## Zea mays LOC100273417, V-type proton ATPase subunit E3

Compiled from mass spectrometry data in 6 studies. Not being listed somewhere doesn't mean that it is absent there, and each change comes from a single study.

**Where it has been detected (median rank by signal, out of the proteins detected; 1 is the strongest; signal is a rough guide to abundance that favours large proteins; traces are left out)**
leaf (Zea mays with Bipolaris maydis) — no. 220 of 680 (1 study)
root — no. 450 of 2200 (3 studies, 180 to 590)
leaf — no. 420 of 1700 (1 study)
root (Zea mays with Herbaspirillum seropedicae) — no. 390 of 1000 (1 study)